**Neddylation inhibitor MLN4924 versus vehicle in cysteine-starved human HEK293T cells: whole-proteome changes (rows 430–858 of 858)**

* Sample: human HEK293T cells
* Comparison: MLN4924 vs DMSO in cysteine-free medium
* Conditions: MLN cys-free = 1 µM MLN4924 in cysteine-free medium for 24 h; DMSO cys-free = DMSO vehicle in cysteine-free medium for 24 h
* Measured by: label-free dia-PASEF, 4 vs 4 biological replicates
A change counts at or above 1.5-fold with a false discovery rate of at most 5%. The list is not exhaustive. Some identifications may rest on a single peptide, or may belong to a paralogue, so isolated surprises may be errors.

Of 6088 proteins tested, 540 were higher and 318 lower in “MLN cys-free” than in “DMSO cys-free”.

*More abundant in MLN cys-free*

| Gene name | Factor | Same direction in | q |
| --- | --- | --- | --- |
| SEC61G | 2× | 4/4 | 0.01 |
| SGO1 | 2× | 4/4 | 0.004 |
| BEND7 | 2× | 4/4 | 0.03 |
| SLBP | 2× | 4/4 | 0.0008 |
| MAGOH | 2× | 4/4 | 0.006 |
| GMNN | 2× | 4/4 | 0.0005 |
| PSAT1 | 2× | 4/4 | 0.01 |
| ESYT2 | 2× | 4/4 | 0.02 |
| POLR1F | 2× | 4/4 | 0.003 |
| MIIP | 2× | 4/4 | 0.03 |
| DERL1 | 2× | 4/4 | 0.02 |
| DLGAP5 | 2× | 4/4 | 0.0001 |
| ESCO2 | 2× | 4/4 | 0.0002 |
| TMED2 | 2× | 3/3 | 0.04 |
| NUP188 | 2× | 4/4 | 0.05 |
| CCNB1 | 2× | 4/4 | 0.008 |
| SLC25A3 | 2× | 4/4 | 0.02 |
| RAB1B | 2× | 4/4 | 0.004 |
| SMARCB1 | 2× | 4/4 | 0.01 |
| C5orf22 | 2× | 4/4 | 0.004 |
| DPH1 | 2× | 4/4 | 0.006 |
| PCYOX1 | 2× | 4/4 | 0.008 |
| RAB11B | 1.9× | 4/4 | 0.008 |
| TTK | 1.9× | 4/4 | 0.0003 |
| BCL2L12 | 1.9× | 4/4 | 0.0009 |
| SOX13 | 1.9× | 4/4 | 0.001 |
| ASH1L | 1.9× | 4/4 | 0.0008 |
| SOX7 | 1.9× | 4/4 | 0.006 |
| GNB2 | 1.9× | 4/4 | 0.02 |
| NFIL3 | 1.9× | 4/4 | 0.007 |
| RAB11FIP3 | 1.9× | 4/4 | 0.005 |
| ACO1 | 1.9× | 4/4 | 0.01 |
| CCDC138 | 1.9× | 4/4 | 0.05 |
| SGO2 | 1.9× | 4/4 | 0.0003 |
| MED6 | 1.9× | 4/4 | 0.02 |
| NRAS | 1.9× | 4/4 | 0.003 |
| HMMR | 1.9× | 4/4 | 0.0001 |
| PRKAG1 | 1.9× | 4/4 | 0.01 |
| VPS29 | 1.9× | 4/4 | 0.01 |
| ARPC2 | 1.9× | 4/4 | 0.01 |
| CD59 | 1.9× | 4/4 | 0.04 |
| CLTC | 1.9× | 4/4 | 0.01 |
| FBXO22 | 1.9× | 4/4 | 0.02 |
| PRMT1 | 1.9× | 4/4 | 0.02 |
| CEPT1 | 1.9× | 4/4 | 0.05 |
| YKT6 | 1.9× | 4/4 | 0.008 |
| MLF1 | 1.9× | 4/4 | 0.01 |
| WDR1 | 1.9× | 4/4 | 0.003 |
| RPL7L1 | 1.9× | 4/4 | 0.003 |
| VKORC1L1 | 1.9× | 3/3 | 0.05 |
| AP1G1 | 1.9× | 4/4 | 0.01 |
| SCNM1 | 1.9× | 4/4 | 0.002 |
| PTPA | 1.9× | 4/4 | 0.03 |
| KDM1A | 1.9× | 4/4 | 0.009 |
| TSPYL1 | 1.9× | 4/4 | 0.009 |
| PSMD12 | 1.9× | 4/4 | 0.02 |
| DNAJB4 | 1.9× | 4/4 | 0.001 |
| USP9X | 1.9× | 4/4 | 0.003 |
| RPS17 | 1.9× | 4/4 | 0.02 |
| CNN2 | 1.9× | 4/4 | 0.001 |
| TUBGCP2 | 1.9× | 4/4 | 0.003 |
| SF3B3 | 1.9× | 4/4 | 0.006 |
| INTS14 | 1.9× | 4/4 | 0.05 |
| KCT2 | 1.9× | 4/4 | 0.03 |
| GNG12 | 1.8× | 4/4 | 0.009 |
| SECISBP2L | 1.8× | 4/4 | 0.004 |
| RPS13 | 1.8× | 4/4 | 0.02 |
| CUL1 | 1.8× | 4/4 | 0.02 |
| SEC23B | 1.8× | 4/4 | 0.007 |
| DONSON | 1.8× | 4/4 | 0.03 |
| ARHGAP39 | 1.8× | 4/4 | 0.007 |
| CDK2 | 1.8× | 4/4 | 0.02 |
| ILF2 | 1.8× | 4/4 | 0.003 |
| MAGT1 | 1.8× | 3/3 | 0.04 |
| ERI3 | 1.8× | 4/4 | 0.04 |
| MBIP | 1.8× | 4/4 | 0.01 |
| RAB2A | 1.8× | 4/4 | 0.02 |
| FYTTD1 | 1.8× | 4/4 | 0.002 |
| PRC1 | 1.8× | 4/4 | 0.0001 |
| NUFIP1 | 1.8× | 4/4 | 0.0002 |
| TK1 | 1.8× | 4/4 | 0.003 |
| MTX2 | 1.8× | 4/4 | 0.02 |
| PSMD8 | 1.8× | 4/4 | 0.03 |
| G6PD | 1.8× | 4/4 | 0.01 |
| CENPK | 1.8× | 4/4 | 0.01 |
| BRWD1 | 1.8× | 4/4 | 0.007 |
| GPI | 1.8× | 4/4 | 0.04 |
| POLR2E | 1.8× | 4/4 | 0.01 |
| TRAPPC3 | 1.8× | 4/4 | 0.04 |
| STXBP3 | 1.8× | 4/4 | 0.04 |
| ZC3HC1 | 1.8× | 4/4 | 0.002 |
| PHF10 | 1.8× | 4/4 | 0.001 |
| POLR2B | 1.8× | 4/4 | 0.002 |
| CPSF1 | 1.8× | 4/4 | 0.05 |
| DYNLL1 | 1.8× | 4/4 | 0.02 |
| SCAND1 | 1.8× | 4/4 | 0.0007 |
| PSMB2 | 1.8× | 4/4 | 0.01 |
| PTBP3 | 1.8× | 4/4 | 0.03 |
| KIF23 | 1.8× | 4/4 | 0.0003 |
| RP9 | 1.8× | 4/4 | 0.0004 |
| PLOD2 | 1.8× | 4/4 | 0.04 |
| EIF3E | 1.8× | 4/4 | 0.03 |
| TUBB6 | 1.8× | 4/4 | 0.008 |
| PHYKPL | 1.8× | 2/2 | 0.04 |
| PARD6B | 1.8× | 4/4 | 0.003 |
| FAM177A1 | 1.8× | 4/4 | 0.04 |
| LARP1B | 1.8× | 4/4 | 0.04 |
| SEC61B | 1.8× | 4/4 | 0.008 |
| DLG5 | 1.8× | 4/4 | 0.01 |
| BUB1 | 1.8× | 4/4 | 0.003 |
| CISD2 | 1.8× | 4/4 | 0.004 |
| BEX5 | 1.8× | 4/4 | 0.05 |
| CYRIB | 1.8× | 4/4 | 0.03 |
| RALA | 1.8× | 4/4 | 0.03 |
| VPS26B | 1.8× | 4/4 | 0.02 |
| RAB35 | 1.8× | 4/4 | 0.004 |
| FOXM1 | 1.8× | 4/4 | 0.003 |
| RACGAP1 | 1.8× | 4/4 | 0.006 |
| BNIP3 | 1.8× | 4/4 | 0.02 |
| SMARCD2 | 1.8× | 4/4 | 0.04 |
| TSEN34 | 1.8× | 4/4 | 0.03 |
| POLD2 | 1.8× | 4/4 | 0.02 |
| COMMD2 | 1.8× | 4/4 | 0.04 |
| NUP160 | 1.8× | 4/4 | 0.006 |
| KIF2C | 1.8× | 4/4 | 0.003 |
| FDPS | 1.8× | 4/4 | 0.02 |
| RPL35 | 1.8× | 4/4 | 0.05 |
| TBCD | 1.7× | 4/4 | 0.04 |
| UTP4 | 1.7× | 4/4 | 0.03 |
| BIRC5 | 1.7× | 4/4 | 0.005 |
| RAB11FIP4 | 1.7× | 4/4 | 0.006 |
| VPS35 | 1.7× | 4/4 | 0.008 |
| NSMCE3 | 1.7× | 4/4 | 0.006 |
| POLR2G | 1.7× | 4/4 | 0.04 |
| PGD | 1.7× | 4/4 | 0.01 |
| ARF1 | 1.7× | 4/4 | 0.004 |
| MLF2 | 1.7× | 4/4 | 0.009 |
| NSA2 | 1.7× | 4/4 | 0.01 |
| COPS6 | 1.7× | 4/4 | 0.04 |
| RAB7A | 1.7× | 4/4 | 0.04 |
| UBL5 | 1.7× | 4/4 | 0.02 |
| PIP4K2C | 1.7× | 4/4 | 0.009 |
| SEC23A | 1.7× | 4/4 | 0.009 |
| AVL9 | 1.7× | 4/4 | 0.01 |
| POLR2C | 1.7× | 4/4 | 0.007 |
| SNX11 | 1.7× | 4/4 | 0.005 |
| CSPP1 | 1.7× | 4/4 | 0.001 |
| POLR2L | 1.7× | 4/4 | 0.01 |
| SNRPE | 1.7× | 4/4 | 0.03 |
| RPLP0 | 1.7× | 4/4 | 0.03 |
| HAT1 | 1.7× | 4/4 | 0.03 |
| POP4 | 1.7× | 4/4 | 0.02 |
| MCMBP | 1.7× | 4/4 | 0.005 |
| CSE1L | 1.7× | 4/4 | 0.01 |
| RBM19 | 1.7× | 4/4 | 0.02 |
| EIF3L | 1.7× | 4/4 | 0.02 |
| MAD2L1 | 1.7× | 4/4 | 0.03 |
| EMG1 | 1.7× | 4/4 | 0.01 |
| MMGT1 | 1.7× | 4/4 | 0.05 |
| BARD1 | 1.7× | 4/4 | 0.02 |
| SMTN | 1.7× | 4/4 | 0.0007 |
| EAF2 | 1.7× | 4/4 | 0.04 |
| PPRC1 | 1.7× | 4/4 | 0.01 |
| SEC22B | 1.7× | 4/4 | 0.02 |
| ZNF324 | 1.7× | 3/3 | 0.02 |
| XPOT | 1.7× | 4/4 | 0.02 |
| CCNA2 | 1.7× | 4/4 | 0.001 |
| MYDGF | 1.7× | 4/4 | 0.01 |
| ATL2 | 1.7× | 4/4 | 0.04 |
| FASN | 1.7× | 4/4 | 0.02 |
| MIER3 | 1.7× | 4/4 | 0.007 |
| CCSAP | 1.7× | 4/4 | 0.03 |
| HJURP | 1.7× | 4/4 | 0.002 |
| GSTM2 | 1.7× | 4/4 | 0.03 |
| PRPF8 | 1.7× | 4/4 | 0.02 |
| NOSIP | 1.7× | 4/4 | 0.001 |
| HDAC1 | 1.7× | 4/4 | 0.01 |
| SOX9 | 1.7× | 4/4 | 0.02 |
| EIF4A3 | 1.7× | 4/4 | 0.001 |
| CDR2L | 1.7× | 4/4 | 0.008 |
| ZWINT | 1.7× | 4/4 | 0.005 |
| KRBA1 | 1.7× | 4/4 | 0.01 |
| FERMT2 | 1.7× | 4/4 | 0.02 |
| ZNF263 | 1.7× | 4/4 | 0.03 |
| SMU1 | 1.7× | 4/4 | 0.005 |
| NUBP2 | 1.7× | 4/4 | 0.03 |
| GSTM3 | 1.7× | 4/4 | 0.05 |
| PSMD14 | 1.7× | 4/4 | 0.03 |
| ARL6IP5 | 1.7× | 4/4 | 0.05 |
| CDK6 | 1.7× | 4/4 | 0.01 |
| DDX24 | 1.7× | 4/4 | 0.02 |
| ARHGAP11A | 1.7× | 4/4 | 0.004 |
| SEC13 | 1.7× | 4/4 | 0.01 |
| ISL2 | 1.7× | 4/4 | 0.01 |
| CEP68 | 1.6× | 4/4 | 0.008 |
| RBM48 | 1.6× | 4/4 | 0.02 |
| HDAC7 | 1.6× | 4/4 | 0.03 |
| SREK1IP1 | 1.6× | 4/4 | 0.005 |
| TBL3 | 1.6× | 4/4 | 0.02 |
| SPICE1 | 1.6× | 4/4 | 0.003 |
| DDX31 | 1.6× | 4/4 | 0.03 |
| TWF1 | 1.6× | 4/4 | 0.01 |
| PFKL | 1.6× | 4/4 | 0.04 |
| RPL11 | 1.6× | 4/4 | 0.03 |
| PLAGL2 | 1.6× | 4/4 | 0.03 |
| COPB1 | 1.6× | 4/4 | 0.006 |
| NUP85 | 1.6× | 4/4 | 0.03 |
| BORA | 1.6× | 4/4 | 0.007 |
| RPF2 | 1.6× | 4/4 | 0.02 |
| POTEB/POTEB2/POTEA/… | 1.6× | 4/4 | 0.008 |
| ATP6V1A | 1.6× | 4/4 | 0.007 |
| UHRF1 | 1.6× | 4/4 | 0.02 |
| ZNF746 | 1.6× | 4/4 | 0.05 |
| TMX1 | 1.6× | 4/4 | 0.008 |
| XPO5 | 1.6× | 4/4 | 0.02 |
| DNM2 | 1.6× | 4/4 | 0.01 |
| SAR1A | 1.6× | 4/4 | 0.01 |
| PEF1 | 1.6× | 4/4 | 0.01 |
| RPA1 | 1.6× | 4/4 | 0.02 |
| EEIG2 | 1.6× | 4/4 | 0.02 |
| YOD1 | 1.6× | 4/4 | 0.005 |
| RPL34 | 1.6× | 4/4 | 0.03 |
| GNB1 | 1.6× | 4/4 | 0.03 |
| GNAS | 1.6× | 4/4 | 0.04 |
| OGT | 1.6× | 4/4 | 0.01 |
| PTS | 1.6× | 4/4 | 0.03 |
| TUBA4A | 1.6× | 4/4 | 0.008 |
| YWHAZ | 1.6× | 4/4 | 0.04 |
| EURL | 1.6× | 4/4 | 0.02 |
| PPWD1 | 1.6× | 4/4 | 0.005 |
| EEF1G | 1.6× | 4/4 | 0.03 |
| KPNA2 | 1.6× | 4/4 | 0.005 |
| TSN | 1.6× | 4/4 | 0.04 |
| CDK1 | 1.6× | 4/4 | 0.02 |
| LIMD2 | 1.6× | 4/4 | 0.05 |
| AGL | 1.6× | 4/4 | 0.03 |
| NAE1 | 1.6× | 4/4 | 0.04 |
| RFC5 | 1.6× | 4/4 | 0.05 |
| TAF13 | 1.6× | 4/4 | 0.04 |
| RPS20 | 1.6× | 4/4 | 0.02 |
| PSMA4 | 1.6× | 4/4 | 0.03 |
| RPS6KA3 | 1.6× | 4/4 | 0.01 |
| DRG1 | 1.6× | 4/4 | 0.01 |
| CBR1 | 1.6× | 4/4 | 0.03 |
| LANCL2 | 1.6× | 4/4 | 0.04 |
| LMTK2 | 1.6× | 4/4 | 0.04 |
| PSMD13 | 1.6× | 4/4 | 0.04 |
| ZNF410 | 1.6× | 4/4 | 0.01 |
| ALKBH4 | 1.6× | 4/4 | 0.01 |
| USP19 | 1.6× | 4/4 | 0.008 |
| TUFT1 | 1.6× | 4/4 | 0.005 |
| INA | 1.6× | 4/4 | 0.02 |
| MACROH2A1 | 1.6× | 4/4 | 0.009 |
| COX7A2 | 1.6× | 4/4 | 0.01 |
| PDCD6 | 1.6× | 4/4 | 0.05 |
| RAB21 | 1.6× | 4/4 | 0.03 |
| TRIM11 | 1.6× | 4/4 | 0.02 |
| EIF2S3 | 1.6× | 4/4 | 0.04 |
| ZNF444 | 1.6× | 4/4 | 0.009 |
| GPA33 | 1.6× | 3/3 | 0.03 |
| ACD | 1.6× | 4/4 | 0.01 |
| SIN3B | 1.6× | 4/4 | 0.03 |
| RAB9A | 1.6× | 4/4 | 0.03 |
| ATP5MK | 1.6× | 4/4 | 0.03 |
| KCTD3 | 1.6× | 4/4 | 0.01 |
| KIF22 | 1.6× | 4/4 | 0.005 |
| INO80E | 1.6× | 4/4 | 0.003 |
| PIP5K1A | 1.6× | 4/4 | 0.01 |
| STAG2 | 1.6× | 4/4 | 0.03 |
| PDE4DIP | 1.6× | 4/4 | 0.002 |
| PITHD1 | 1.6× | 4/4 | 0.008 |
| HMCES | 1.6× | 4/4 | 0.005 |
| PPP2R1B | 1.6× | 4/4 | 0.03 |
| CSNK1E | 1.6× | 4/4 | 0.0008 |
| ARL6IP4 | 1.6× | 4/4 | 0.03 |
| MED8 | 1.6× | 4/4 | 0.02 |
| JUN | 1.6× | 4/4 | 0.003 |
| CRAMP1 | 1.6× | 4/4 | 0.03 |
| SESN2 | 1.6× | 4/4 | 0.006 |
| TPM1 | 1.6× | 4/4 | 0.003 |
| XPO1 | 1.6× | 4/4 | 0.03 |
| PSMB5 | 1.6× | 4/4 | 0.05 |
| PMVK | 1.5× | 4/4 | 0.02 |
| ELOB | 1.5× | 4/4 | 0.03 |
| UTP11 | 1.5× | 4/4 | 0.04 |
| PSMA6 | 1.5× | 4/4 | 0.05 |
| COTL1 | 1.5× | 4/4 | 0.03 |
| CNP | 1.5× | 4/4 | 0.008 |
| GSTP1 | 1.5× | 4/4 | 0.04 |
| KPNA6 | 1.5× | 4/4 | 0.005 |
| PDCL | 1.5× | 4/4 | 0.006 |
| ZNF319 | 1.5× | 4/4 | 0.04 |
| MARK3 | 1.5× | 4/4 | 0.01 |
| CDR2 | 1.5× | 4/4 | 0.04 |
| ARIH1 | 1.5× | 4/4 | 0.007 |
| MRTO4 | 1.5× | 4/4 | 0.04 |
| RB1 | 1.5× | 4/4 | 0.01 |
| ACTBL2 | 1.5× | 4/4 | 0.01 |
| EIF4A1 | 1.5× | 4/4 | 0.04 |
| OGFOD1 | 1.5× | 4/4 | 0.02 |
| RRN3 | 1.5× | 4/4 | 0.03 |
| CENPT | 1.5× | 4/4 | 0.01 |
| MSH2 | 1.5× | 4/4 | 0.01 |
| IFRD1 | 1.5× | 4/4 | 0.04 |
| LDHA | 1.5× | 4/4 | 0.05 |
| ATP5PO | 1.5× | 4/4 | 0.02 |
| CACHD1 | 1.5× | 4/4 | 0.04 |
| SDCCAG8 | 1.5× | 4/4 | 0.03 |
| CHP1 | 1.5× | 4/4 | 0.004 |
| MAP3K3 | 1.5× | 4/4 | 0.01 |
| TES | 1.5× | 4/4 | 0.02 |
| ZNF711 | 1.5× | 4/4 | 0.01 |
| UBE2V1 | 1.5× | 4/4 | 0.03 |
| ELOC | 1.5× | 4/4 | 0.003 |
| BUB1B | 1.5× | 4/4 | 0.04 |
| BRD2 | 1.5× | 4/4 | 0.04 |
| ING4 | 1.5× | 4/4 | 0.02 |
| BLVRA | 1.5× | 4/4 | 0.04 |
| ARF5 | 1.5× | 4/4 | 0.007 |
| RALY | 1.5× | 4/4 | 0.005 |
| GLI2 | 1.5× | 4/4 | 0.04 |
| TBC1D13 | 1.5× | 4/4 | 0.04 |

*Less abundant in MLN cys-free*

| Gene | Factor | Same direction in | q |
| --- | --- | --- | --- |
| NCOA2 | 1.6× | 4/4 | 0.001 |
| HOXB9 | 1.6× | 4/4 | 0.0008 |
| NOP2 | 1.6× | 4/4 | 0.02 |
| IRS2 | 1.6× | 4/4 | 0.006 |
| ZMYM4 | 1.6× | 4/4 | 0.004 |
| ITGA6 | 1.6× | 4/4 | 0.03 |
| FMN2 | 1.6× | 4/4 | 0.02 |
| ETFB | 1.6× | 4/4 | 0.04 |
| KIF5A | 1.6× | 4/4 | 0.02 |
| PDHA1 | 1.6× | 4/4 | 0.01 |
| CKB | 1.6× | 4/4 | 0.01 |
| JPH1 | 1.6× | 4/4 | 0.003 |
| H1-3 | 1.6× | 4/4 | 0.01 |
| SDHAF2 | 1.6× | 4/4 | 0.007 |
| TFG | 1.6× | 4/4 | 0.05 |
| GCSH | 1.6× | 4/4 | 0.007 |
| HOXB6 | 1.6× | 4/4 | 0.005 |
| GLRX5 | 1.6× | 4/4 | 0.003 |
| EIF2A | 1.6× | 4/4 | 0.003 |
| NEMF | 1.6× | 4/4 | 0.04 |
| OXR1 | 1.6× | 4/4 | 0.04 |
| TOM1 | 1.6× | 4/4 | 0.03 |
| CNOT4 | 1.6× | 4/4 | 0.01 |
| PAIP2B | 1.6× | 4/4 | 0.005 |
| DDX21 | 1.6× | 4/4 | 0.01 |
| PSEN2 | 1.6× | 4/4 | 0.01 |
| PVALB | 1.6× | 4/4 | 0.03 |
| ANKRD13A | 1.6× | 4/4 | 0.02 |
| SNX33 | 1.6× | 4/4 | 0.008 |
| ZNF580 | 1.6× | 4/4 | 0.008 |
| MEAK7 | 1.6× | 4/4 | 0.04 |
| ZFAND2B | 1.6× | 4/4 | 0.005 |
| NDUFS6 | 1.6× | 4/4 | 0.005 |
| KLF12 | 1.6× | 4/4 | 0.008 |
| CNOT3 | 1.6× | 4/4 | 0.001 |
| YTHDC1 | 1.6× | 4/4 | 0.02 |
| PDHX | 1.6× | 4/4 | 0.02 |
| HINT3 | 1.6× | 4/4 | 0.03 |
| LAMC1 | 1.6× | 4/4 | 0.03 |
| SFXN1 | 1.6× | 4/4 | 0.006 |
| ADD1 | 1.6× | 4/4 | 0.03 |
| ARPIN | 1.6× | 4/4 | 0.005 |
| USP10 | 1.6× | 4/4 | 0.05 |
| SH3D19 | 1.6× | 4/4 | 0.01 |
| QSOX2 | 1.6× | 3/3 | 0.05 |
| TNFRSF10B | 1.6× | 4/4 | 0.05 |
| SRBD1 | 1.6× | 4/4 | 0.006 |
| G3BP2 | 1.6× | 4/4 | 0.005 |
| RNF214 | 1.6× | 4/4 | 0.03 |
| AURKAIP1 | 1.6× | 4/4 | 0.005 |
| DNLZ | 1.6× | 4/4 | 0.02 |
| MRPL12 | 1.6× | 4/4 | 0.003 |
| TTC31 | 1.5× | 4/4 | 0.04 |
| DAP3 | 1.5× | 4/4 | 0.008 |
| MRPS12 | 1.5× | 4/4 | 0.002 |
| NDUFAB1 | 1.5× | 4/4 | 0.005 |
| TIMM8B | 1.5× | 4/4 | 0.007 |
| SLC6A15 | 1.5× | 4/4 | 0.03 |
| PHACTR2 | 1.5× | 4/4 | 0.004 |
| USP28 | 1.5× | 4/4 | 0.02 |
| PAK1 | 1.5× | 4/4 | 0.03 |
| PDS5B | 1.5× | 4/4 | 0.03 |
| PODXL2 | 1.5× | 4/4 | 0.03 |
| ZHX2 | 1.5× | 4/4 | 0.01 |
| IFNGR1 | 1.5× | 4/4 | 0.04 |
| MRRF | 1.5× | 4/4 | 0.004 |
| CMC1 | 1.5× | 4/4 | 0.006 |
| RNF13 | 1.5× | 4/4 | 0.03 |
| ZEB2 | 1.5× | 4/4 | 0.002 |
| UBTF | 1.5× | 4/4 | 0.03 |
| MAPRE2 | 1.5× | 4/4 | 0.008 |
| FAM117B | 1.5× | 4/4 | 0.005 |
| MRPL40 | 1.5× | 4/4 | 0.003 |
| ZFYVE9 | 1.5× | 4/4 | 0.01 |
| WDR75 | 1.5× | 4/4 | 0.01 |
| CLPB | 1.5× | 4/4 | 0.04 |
| PTCD3 | 1.5× | 4/4 | 0.03 |
| HMGA2 | 1.5× | 4/4 | 0.003 |
| HSPA9 | 1.5× | 4/4 | 0.02 |
| CHCHD5 | 1.5× | 4/4 | 0.01 |
| DDX50 | 1.5× | 4/4 | 0.04 |
| HOXA10 | 1.5× | 4/4 | 0.003 |
| PTPN11 | 1.5× | 4/4 | 0.01 |
| MEPCE | 1.5× | 4/4 | 0.009 |
| ADD3 | 1.5× | 4/4 | 0.02 |
| GATC | 1.5× | 4/4 | 0.004 |
| SRGAP2 | 1.5× | 4/4 | 0.05 |
| NOP16 | 1.5× | 4/4 | 0.02 |
| UPF3A | 1.5× | 3/3 | 0.02 |
| PALS1 | 1.5× | 4/4 | 0.04 |
| SLITRK5 | 1.5× | 4/4 | 0.01 |
| COIL | 1.5× | 4/4 | 0.001 |
| HMGN3 | 1.5× | 4/4 | 0.01 |
| PITRM1 | 1.5× | 4/4 | 0.01 |
| C1QBP | 1.5× | 4/4 | 0.003 |
| ERBIN | 1.5× | 4/4 | 0.04 |
| SLTM | 1.5× | 4/4 | 0.009 |
| PAX6 | 1.5× | 4/4 | 0.02 |
| ADGRE5 | 1.5× | 4/4 | 0.01 |
| WASF3 | 1.5× | 4/4 | 0.04 |
| FH | 1.5× | 4/4 | 0.02 |
| RBFOX2 | 1.5× | 4/4 | 0.04 |
| GATA6 | 1.5× | 4/4 | 0.01 |
| UNK | 1.5× | 4/4 | 0.008 |
| ZNF638 | 1.5× | 4/4 | 0.02 |
| HOXB8 | 1.5× | 3/3 | 0.03 |
| ATAD2B | 1.5× | 4/4 | 0.01 |